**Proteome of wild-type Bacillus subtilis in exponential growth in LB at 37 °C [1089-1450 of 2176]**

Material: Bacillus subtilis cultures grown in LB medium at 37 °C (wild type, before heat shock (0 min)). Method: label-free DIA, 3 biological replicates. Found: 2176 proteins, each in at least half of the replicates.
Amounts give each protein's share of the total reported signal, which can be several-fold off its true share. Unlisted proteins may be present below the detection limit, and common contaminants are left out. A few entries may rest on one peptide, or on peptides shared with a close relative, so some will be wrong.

UPF0735 ACT domain-containing protein YszB (yszB): 81 ppm; Response regulator aspartate phosphatase A (rapA): 81 ppm; Maltose-6'-phosphate glucosidase (glvA): 81 ppm; Putative antitoxin YutD (yutD): 81 ppm; Uncharacterized ABC transporter ATP-binding protein YybJ (yybJ): 81 ppm; Uncharacterized protein YkgA (ykgA): 81 ppm; Uncharacterized protein YojO (yojO): 81 ppm; Uncharacterized protein YtxK (ytxK): 81 ppm; Diaminopimelate epimerase (dapF): 80 ppm; tRNA threonylcarbamoyladenosine biosynthesis protein TsaB (tsaB): 80 ppm; ESX secretion system protein YukC (yukC): 80 ppm; Uncharacterized protein YfhO (yfhO): 80 ppm; Putative HTH-type transcriptional regulator YwgB (ywgB): 80 ppm; Uncharacterized oxidoreductase YhxD (yhxD): 80 ppm; DNA repair protein RadA (radA): 80 ppm; Glutamate racemase 1 (racE): 79 ppm; Uncharacterized protein YoeB (yoeB): 79 ppm, detected in 2 of 3; Uncharacterized protein YdjN (ydjN): 79 ppm; Probable amino-acid-binding protein YxeM (yxeM): 79 ppm; Riboflavin biosynthesis protein RibD (ribD): 78 ppm; 7-carboxy-7-deazaguanine synthase (queE): 78 ppm; Uncharacterized membrane protein YcsG (ycsG): 78 ppm.
Ribosomal protein L11 methyltransferase (prmA): 78 ppm; Probable 3-hydroxyacyl-CoA dehydrogenase (fadN): 78 ppm; Molybdopterin-synthase adenylyltransferase (moeB): 78 ppm; Uncharacterized HTH-type transcriptional regulator YfiV (yfiV): 78 ppm; Demethylmenaquinone methyltransferase (menG): 78 ppm; Uncharacterized protein YobJ (yobJ): 77 ppm; Sensor histidine kinase ResE (resE): 77 ppm; Copper chaperone CopZ (copZ): 77 ppm; 1,4-dihydroxy-2-naphthoate octaprenyltransferase (menA): 76 ppm; Glycogen biosynthesis protein GlgD (glgD): 76 ppm, detected in 2 of 3; Putative esterase ComA2 (yuxO): 76 ppm, detected in 2 of 3; Uncharacterized protein YdfG (ydfG): 76 ppm; Cell division protein DivIC (divIC): 76 ppm; tRNA-specific 2-thiouridylase MnmA (mnmA): 76 ppm; NADPH dehydrogenase (namA): 76 ppm; Ketol-acid reductoisomerase (NADP(+)) (ilvC): 76 ppm; Uncharacterized MFS-type transporter YhcA (yhcA): 76 ppm; General stress protein 39 (ydaD): 76 ppm; UPF0750 membrane protein YitT (yitT): 76 ppm; Uncharacterized protein YpfA (ypfA): 76 ppm; Sirohydrochlorin ferrochelatase (sirB): 76 ppm; Uncharacterized oxidoreductase YfjR (yfjR): 76 ppm.
Serine/threonine exchanger SteT (steT): 76 ppm; Multidrug resistance ABC transporter ATP-binding/permease protein BmrA (bmrA): 76 ppm; Replicative helicase loading/DNA remodeling protein DnaB (dnaB): 75 ppm; Putative amidohydrolase YtcJ (ytcJ): 75 ppm; HTH-type transcriptional repressor YtrA (ytrA): 75 ppm; Uncharacterized ATP-dependent helicase YprA (yprA): 75 ppm; Two-component system WalR/WalK regulatory protein YycI (yycI): 75 ppm; Uncharacterized lipoprotein YcdA (ycdA): 75 ppm; Purine nucleoside phosphorylase YlmD (ylmD): 74 ppm; tRNA (guanine-N(1)-)-methyltransferase (trmD): 74 ppm; 5-oxoprolinase subunit A (pxpA): 74 ppm; Peptide methionine sulfoxide reductase MsrA (msrA): 74 ppm; Isopentenyl-diphosphate delta-isomerase (fni): 74 ppm; Oligopeptide transport system permease protein OppC (oppC): 74 ppm; Cell division topological determinant MinJ (minJ): 74 ppm; Putative methyltransferase YqeM (yqeM): 73 ppm; NADPH-dependent reductase BacG (bacG): 73 ppm; Fe-S protein maturation auxiliary factor YitW (yitW): 73 ppm; 5'-3' exonuclease (ypcP): 73 ppm; Glucose starvation-inducible protein B (gsiB): 73 ppm; DNA methyltransferase A (dnmA): 73 ppm; Putative phosphohydrolase YueE (yueE): 73 ppm.
Putative tRNA (cytidine(34)-2'-O)-methyltransferase (cspR): 73 ppm; Glutamate racemase 2 (yrpC): 73 ppm; HTH-type transcriptional repressor GbsR (gbsR): 72 ppm; Uncharacterized protein YhbE (yhbE): 72 ppm; UPF0340 protein YwlG (ywlG): 72 ppm; GTP pyrophosphokinase YwaC (ywaC): 72 ppm; 2-hydroxymuconate tautomerase (ywhB): 72 ppm; Major biofilm matrix component (tasA): 72 ppm; Putative membrane protein YdgH (ydgH): 71 ppm; Uncharacterized isomerase YfhB (yfhB): 71 ppm; Putative acyl-CoA dehydrogenase YdbM (ydbM): 71 ppm; UPF0637 protein YktB (yktB): 71 ppm; Ribonuclease P protein component (rnpA): 71 ppm; Septum site-determining protein MinC (minC): 71 ppm; CCA-adding enzyme (cca): 70 ppm; Endonuclease III (nth): 70 ppm; Cytochrome c oxidase subunit 2 (ctaC): 70 ppm; o-succinylbenzoate synthase (menC): 70 ppm; Uncharacterized EAL-domain containing protein YkuI (ykuI): 70 ppm; Formamidopyrimidine-DNA glycosylase (mutM): 70 ppm; Cytochrome c oxidase subunit 3 (ctaE): 70 ppm; PTS system N-acetylglucosamine-specific EIICB component (nagP): 70 ppm.
Uncharacterized protein YetN (yetN): 70 ppm; ATP-dependent helicase/nuclease subunit A (addA): 70 ppm; Uncharacterized oxidoreductase YurR (yurR): 69 ppm; Acetoin:2,6-dichlorophenolindophenol oxidoreductase subunit alpha (acoA): 69 ppm; Uncharacterized protein YxjG (yxjG): 69 ppm; Uncharacterized HTH-type transcriptional regulator YybA (yybA): 69 ppm; Uncharacterized protein YqjA (yqjA): 69 ppm; Putative ABC transporter substrate-binding lipoprotein YvgL (yvgL): 69 ppm; Holliday junction branch migration complex subunit RuvB (ruvB): 69 ppm; Probable 2,4-dienoyl-CoA reductase [(2E)-enoyl-CoA-producing] (fadH): 68 ppm; Aspartokinase 2 (lysC): 68 ppm; Uncharacterized oxidoreductase YkpB (ykpB): 68 ppm; Probable peptidoglycan glycosyltransferase FtsW (ftsW): 68 ppm; Prephenate dehydrogenase (tyrA): 68 ppm; Transcription antiterminator LicT (licT): 68 ppm; Pyrroline-5-carboxylate reductase 3 (proG): 68 ppm; Nuclease SbcCD subunit C (sbcC): 68 ppm; Nucleoside triphosphate/diphosphate phosphatase (ygaC): 67 ppm; Release factor glutamine methyltransferase (prmC): 67 ppm; Probable adenylyl-sulfate kinase (cysC): 67 ppm; GTP 3',8-cyclase (moaA): 67 ppm; Anti-sigma-X factor RsiX (rsiX): 67 ppm.
Endoribonuclease YbeY (ybeY): 67 ppm; N-acetylglucosaminyldiphosphoundecaprenol N-acetyl-beta-D-mannosaminyltransferase (tagA): 67 ppm; Galactose-1-phosphate uridylyltransferase (galT): 67 ppm; Immunity protein YwqK (ywqK): 67 ppm; L-arabinose isomerase (araA): 67 ppm; Glucosamine-6-phosphate deaminase 2 (gamA): 67 ppm; Dihydrofolate synthase/folylpolyglutamate synthase (folC): 66 ppm; 6-carboxy-5,6,7,8-tetrahydropterin synthase (queD): 66 ppm; Glycerol uptake operon antiterminator regulatory protein (glpP): 66 ppm; Uncharacterized protein YqkE (yqkE): 66 ppm; Mannitol-specific phosphotransferase enzyme IIA component (mtlF): 66 ppm; Uncharacterized HTH-type transcriptional regulator YhjH (yhjH): 66 ppm; tRNA (guanine-N(7)-)-methyltransferase (trmB): 66 ppm; Putative transport protein YubA (yubA): 65 ppm; Uncharacterized HTH-type transcriptional regulator YkuM (ykuM): 65 ppm; Peptide methionine sulfoxide reductase MsrB (msrB): 65 ppm; Oligopeptide transport ATP-binding protein AppF (appF): 65 ppm; Uncharacterized N-acetyltransferase YfmK (yfmK): 65 ppm; Teichoic acid translocation permease protein TagG (tagG): 65 ppm; Uncharacterized oxidoreductase YjdA (yjdA): 64 ppm; Uncharacterized HTH-type transcriptional regulator YfiR (yfiR): 64 ppm; Spore coat protein W (cotW): 64 ppm.
ATP-dependent Clp protease ATP-binding subunit ClpE (clpE): 64 ppm; Putative rRNA methyltransferase YlbH (ylbH): 64 ppm; Citrate synthase 1 (citA): 64 ppm; Putative sugar phosphate isomerase YwlF (ywlF): 64 ppm; Type III pantothenate kinase (coaX): 64 ppm; Aldose 1-epimerase (galM): 64 ppm; Oxalate decarboxylase OxdC (oxdC): 64 ppm; Glyceraldehyde-3-phosphate dehydrogenase 2 (gapB): 64 ppm; HTH-type transcriptional repressor CutR (cutR): 63 ppm; PtsGHI operon antiterminator (glcT): 63 ppm; Uncharacterized HTH-type transcriptional regulator YydK (yydK): 63 ppm; Glutamate synthase [NADPH] small chain (gltB): 63 ppm; Peptidoglycan glycosyltransferase RodA (rodA): 63 ppm; UPF0603 protein YdjH (ydjH): 63 ppm; Glutathione peroxidase homolog BsaA (bsaA): 63 ppm; Menaquinol:cytochrome c reductase cytochrome b subunit (qcrB): 63 ppm; Uncharacterized protein YqiK (yqiK): 63 ppm; Sucrose-6-phosphate hydrolase (sacA): 62 ppm; Uncharacterized protein YwfO (ywfO): 62 ppm; Histidine ammonia-lyase (hutH): 62 ppm; Segregation and condensation protein B (scpB): 62 ppm; Negative transcriptional regulator PadR (padR): 62 ppm.
N-acetyl-gamma-glutamyl-phosphate reductase (argC): 62 ppm; Dimodular nonribosomal peptide synthase (dhbF): 62 ppm; Putative membrane protease YugP (yugP): 62 ppm; Universal stress protein YxiE (yxiE): 62 ppm; Homoserine O-acetyltransferase (metAA): 62 ppm; Arginine transport ATP-binding protein ArtM (artM): 62 ppm; Putative ABC transporter ATP-binding protein AlbC (albC): 61 ppm; ATP-dependent RecD2 DNA helicase (recD2): 61 ppm; Serine protease Do-like HtrB (htrB): 61 ppm; SPbeta prophage-derived glycosyltransferase SunS (sunS): 61 ppm; Nitrogen regulatory PII-like protein (nrgB): 61 ppm; Uncharacterized protein YpbG (ypbG): 61 ppm; Uncharacterized oxidoreductase YuxG (yuxG): 61 ppm; Phosphoribosylformylglycinamidine synthase subunit PurQ (purQ): 61 ppm, detected in 2 of 3; Segregation and condensation protein A (scpA): 61 ppm; Energy-coupling factor transporter transmembrane protein EcfT (ecfT): 61 ppm; Sensor histidine kinase ComP (comP): 61 ppm; Heptaprenyl diphosphate synthase component 1 (hepS): 61 ppm; Disulfide bond formation protein C (bdbC): 60 ppm; Uncharacterized HTH-type transcriptional regulator FruR (fruR): 60 ppm; Pyrroline-5-carboxylate reductase 1 (proH): 60 ppm; Guanine/hypoxanthine permease PbuO (pbuO): 60 ppm, detected in 2 of 3.
Arginine biosynthesis bifunctional protein ArgJ (argJ): 60 ppm; L-threonine dehydratase biosynthetic IlvA (ilvA): 60 ppm; Uncharacterized protein YsmA (ysmA): 60 ppm; Uracil-DNA glycosylase (ung): 60 ppm; RsbT co-antagonist protein RsbRC (rsbRC): 60 ppm; Uncharacterized protein YceE (yceE): 59 ppm; Uncharacterized oxidoreductase YmfI (ymfI): 59 ppm; Glutathione-independent formaldehyde dehydrogenase (yycR): 59 ppm; General stress protein A (gspA): 59 ppm; RNA polymerase sigma-D factor (sigD): 59 ppm; Glucosamine-6-phosphate deaminase 1 (nagB): 59 ppm; Formimidoylglutamase (hutG): 59 ppm; PTS system beta-glucoside-specific EIIBCA component (bglP): 59 ppm; Gluconate operon transcriptional repressor (gntR): 59 ppm; HTH-type transcriptional regulator MhqR (mhqR): 59 ppm, detected in 2 of 3; Methyl-accepting chemotaxis protein TlpB (tlpB): 59 ppm; Protein NrdI (nrdI): 59 ppm; Putative sigma L-dependent transcriptional regulator YqiR (yqiR): 59 ppm; 6-phospho-5-dehydro-2-deoxy-D-gluconate aldolase (iolJ): 58 ppm; Uncharacterized HTH-type transcriptional regulator YdfL (ydfL): 58 ppm; Uncharacterized protein YeaC (yeaC): 58 ppm; Iron permease EfeU (efeU): 58 ppm.
Cell division protein FtsL (ftsL): 58 ppm; Uncharacterized HTH-type transcriptional regulator YwrC (ywrC): 58 ppm; ECF RNA polymerase sigma factor SigW (sigW): 58 ppm; Uncharacterized protein YdhK (ydhK): 58 ppm; Response regulator aspartate phosphatase J (rapJ): 58 ppm; FMN reductase [NAD(P)H] (nfrA2): 58 ppm; Probable licABCH operon regulator (licR): 57 ppm; Transcriptional dual regulator GltC (gltC): 57 ppm; Penicillin-binding protein H (pbpH): 57 ppm; Heme-degrading monooxygenase HmoB (hmoB): 57 ppm, detected in 2 of 3; Tyrosine recombinase XerD (xerD): 57 ppm; Adenine DNA glycosylase (mutY): 57 ppm; Regulatory protein RecX (recX): 56 ppm; Uncharacterized protein YwjC (ywjC): 56 ppm; Uncharacterized protein YaaO (yaaO): 56 ppm; HTH-type transcriptional regulator GmuR (gmuR): 56 ppm; 3-dehydroquinate dehydratase (aroD): 56 ppm; Sulfite reductase [NADPH] flavoprotein alpha-component (cysJ): 56 ppm; Putative phage-related protein YobO (yobO): 56 ppm; Uncharacterized protein YwnG (ywnG): 55 ppm; tRNA (mnm(5)s(2)U34)-methyltransferase (mnmM): 55 ppm; HTH-type transcriptional regulator YodB (yodB): 55 ppm.
NAD-dependent protein deacetylase (cobB): 55 ppm; Putative sugar lactone lactonase YvrE (yvrE): 55 ppm; RNA polymerase sigma-F factor (sigF): 55 ppm; Motility protein B (motB): 55 ppm; Transcriptional regulator SlrA (slrA): 55 ppm, detected in 2 of 3; ECF RNA polymerase sigma factor SigX (sigX): 54 ppm; Glycine betaine transport system permease protein OpuAB (opuAB): 54 ppm; Serine acetyltransferase (cysE): 54 ppm; Protease synthase and sporulation protein PAI 2 (paiB): 54 ppm, detected in 2 of 3; FlaA locus uncharacterized protein YlxG (ylxG): 54 ppm; Putative type II methyltransferase M.BsuMIIP (mtbP): 54 ppm, detected in 2 of 3; Sporulation protein YpeB (ypeB): 54 ppm; HTH-type transcriptional regulator GanR (ganR): 54 ppm; Cytochrome c biogenesis protein ResB (resB): 54 ppm; Alpha-galactosidase (melA): 54 ppm; PTS system glucosamine-specific EIICBA component (gamP): 53 ppm; Uncharacterized protein YwcH (ywcH): 53 ppm; Probable oxidoreductase YjgC (yjgC): 53 ppm; FlaA locus 22.9 kDa protein (ylxF): 53 ppm; Uncharacterized HTH-type transcriptional regulator YybR (yybR): 53 ppm; Cyclic-di-AMP phosphodiesterase GdpP (gdpP): 53 ppm; UPF0045 protein YqgV (yqgV): 53 ppm, detected in 2 of 3.
2-C-methyl-D-erythritol 4-phosphate cytidylyltransferase (ispD): 53 ppm; Probable siderophore transport system ATP-binding protein YusV (yusV): 52 ppm; UDP-glucose 6-dehydrogenase YwqF (ywqF): 52 ppm; Major cardiolipin synthase ClsA (clsA): 52 ppm; Ribonuclease HIII (rnhC): 52 ppm; Organic hydroperoxide resistance protein OhrA (ohrA): 52 ppm; Phosphoserine phosphatase RsbX (rsbX): 52 ppm; Anti-sigma F factor antagonist (spoIIAA): 52 ppm; RNA 2',3'-cyclic phosphodiesterase (ytlP): 52 ppm; Acetoin utilization protein AcuB (acuB): 52 ppm; Probable metallo-hydrolase YqgX (yqgX): 52 ppm; tRNA (adenine(22)-N(1))-methyltransferase (trmK): 52 ppm; Cell division protein DivIB (divIB): 51 ppm, detected in 2 of 3; Probable metallo-hydrolase YhfI (yhfI): 51 ppm; Oligopeptide transport ATP-binding protein AppD (appD): 51 ppm; Anti-sigma F factor (spoIIAB): 51 ppm; Orotidine 5'-phosphate decarboxylase (pyrF): 51 ppm; Beta-N-acetylglucosaminidase (lytD): 51 ppm; Probable chaperone CsaA (csaA): 50 ppm; Uncharacterized protein YybS (yybS): 50 ppm; Oxaloacetate tautomerase YisK (yisK): 50 ppm; 5-deoxy-glucuronate isomerase (iolB): 50 ppm.
L-threonine 3-dehydrogenase (tdh): 50 ppm; 5-amino-6-(5-phospho-D-ribitylamino)uracil phosphatase YitU (yitU): 50 ppm; Uncharacterized HTH-type transcriptional regulator YwhA (ywhA): 49 ppm; UPF0302 protein YpiB (ypiB): 49 ppm; Glycine cleavage system H protein (gcvH): 49 ppm; Nitrite reductase [NAD(P)H] (nasD): 49 ppm; Sporulation kinase D (kinD): 49 ppm; Probable cell wall elongation regulator TseB (tseB): 49 ppm, detected in 2 of 3; Uncharacterized protein YwqB (ywqB): 49 ppm; 23S rRNA (guanosine(2553)-2'-O)-methyltransferase RlmP (rlmP): 49 ppm; Replication-associated recombination protein A (rarA): 49 ppm; Phospholipase YtpA (ytpA): 49 ppm; N-acetyl-S-(2-succino)cysteine monooxygenase (scmK): 49 ppm; Minor teichoic acid biosynthesis protein GgaB (ggaB): 48 ppm; Putative ATP-dependent helicase/translocase YwqA (ywqA): 48 ppm; Uncharacterized protein YhbD (yhbD): 48 ppm; Polyketide synthase PksN (pksN): 48 ppm; Uncharacterized methyltransferase YbaJ (ybaJ): 48 ppm; Uncharacterized HTH-type transcriptional regulator YulB (yulB): 48 ppm; Uncharacterized HTH-type transcriptional regulator YkoM (ykoM): 48 ppm; Protein EcsB (ecsB): 48 ppm; Purine nucleoside transport protein NupG (nupG): 48 ppm.
Alkaline phosphatase synthesis sensor protein PhoR (phoR): 48 ppm; Uncharacterized protein YpkP (ypkP): 48 ppm; Uncharacterized oxidoreductase YccK (yccK): 48 ppm; SPbeta prophage-derived sublancin-168-processing and transport ATP-binding protein SunT (sunT): 48 ppm; Phosphoribosylamine--glycine ligase (purD): 47 ppm; Uncharacterized protein YebA (yebA): 47 ppm; Putative RNase YutE (yutE): 47 ppm; Putative peroxiredoxin YkuU (ykuU): 47 ppm; Uncharacterized HTH-type transcriptional regulator YxaD (yxaD): 47 ppm; Undecaprenyl-diphosphatase (uppP): 46 ppm; General stress protein 30 (yxaB): 46 ppm; Putative carboxypeptidase YocD (yocD): 46 ppm; UPF0750 membrane protein YdeO (ydeO): 46 ppm; Cytochrome c-551 (cccB): 46 ppm, detected in 2 of 3; Uncharacterized HTH-type transcriptional regulator YdcH (ydcH): 46 ppm; Uncharacterized protein YfkI (yfkI): 46 ppm; UPF0173 metal-dependent hydrolase YtkL (ytkL): 46 ppm; Transcriptional regulator ManR (manR): 46 ppm, detected in 2 of 3; Putative N-acetylmuramoyl-L-alanine amidase YrvJ (yrvJ): 45 ppm; Protein YtsP (ytsP): 45 ppm; Uncharacterized protein YxaI (yxaI): 45 ppm; Amidohydrolase AmhX (amhX): 45 ppm.
Divalent metal cation transporter MntH (mntH): 45 ppm; Uncharacterized transcriptional regulatory protein YvcP (yvcP): 45 ppm; Ferredoxin (fer): 44 ppm; NAD-dependent malic enzyme 2 (maeA): 44 ppm; Chemotaxis protein CheY (cheY): 44 ppm; Uncharacterized protein YhaN (yhaN): 44 ppm; Putative ATP-dependent DNA helicase YjcD (yjcD): 44 ppm; Uncharacterized protein YslB (yslB): 44 ppm; Uncharacterized ABC transporter extracellular-binding protein YurO (yurO): 44 ppm; Uncharacterized protein YojN (yojN): 44 ppm; Putative aldehyde dehydrogenase AldY (aldY): 44 ppm; L-cystine uptake protein TcyP (tcyP): 44 ppm; Uncharacterized HTH-type transcriptional regulator YdhC (ydhC): 44 ppm; Uncharacterized protein YeaA (yeaA): 43 ppm; Uncharacterized protein YvyF (yvyF): 43 ppm; Cystathionine gamma-lyase (mccB): 43 ppm; Stage IV sporulation protein A (spoIVA): 43 ppm; Membrane protein NfeD1b (nfeD1): 43 ppm; Regulatory protein RapG (rapG): 43 ppm; Endonuclease YncB (yncB): 43 ppm; Thymidylate synthase 1 (thyA1): 43 ppm; Fructosamine deglycase FrlB (frlB): 43 ppm.
Dynamin-like protein A (dynA): 43 ppm; 5-methyltetrahydropteroyltriglutamate--homocysteine methyltransferase (metE): 43 ppm; Uncharacterized HTH-type transcriptional regulator YbzH (ybzH): 43 ppm; Uncharacterized protein YddM (yddM): 43 ppm; UvrABC system protein C (uvrC): 43 ppm; Osmoregulated proline transporter OpuE (opuE): 43 ppm, detected in 2 of 3; Putative sulfate transporter YbaR (ybaR): 43 ppm; Immunity protein YobK (yobK): 43 ppm; LexA repressor (lexA): 43 ppm; Spermidine/spermine N(1)-acetyltransferase (paiA): 42 ppm; DNA-entry nuclease inhibitor (nin): 42 ppm; Na(+)/H(+) antiporter subunit G (mrpG): 42 ppm; Phosphopantetheine adenylyltransferase (coaD): 42 ppm; Lichenan-specific phosphotransferase enzyme IIB component (licB): 42 ppm; Uncharacterized protein YrhO (yrhO): 42 ppm; Lipoteichoic acid synthase-like YvgJ (yvgJ): 42 ppm; Probable protein-export membrane protein SecG (secG): 42 ppm; UPF0738 protein YjbL (yjbL): 41 ppm; Ribonuclease M5 (rnmV): 41 ppm; Methylated-DNA--protein-cysteine methyltransferase, constitutive (ogt): 41 ppm; Spore coat protein S (cotS): 41 ppm; Uncharacterized protein YtrP (ytrP): 41 ppm.
UPF0750 membrane protein YqfU (yqfU): 41 ppm, detected in 2 of 3; Uracil permease (pyrP): 41 ppm; Protein CotJC (cotJC): 41 ppm; Uncharacterized protein YqgN (yqgN): 41 ppm; Arabinooligosaccharide-binding protein (araN): 40 ppm; Putative purine-cytosine permease YxlA (yxlA): 40 ppm; Alpha-acetolactate decarboxylase (alsD): 40 ppm; SCO1 protein homolog (ypmQ): 40 ppm; Uncharacterized membrane protein YlbC (ylbC): 40 ppm; Toxin YqcG (yqcG): 40 ppm.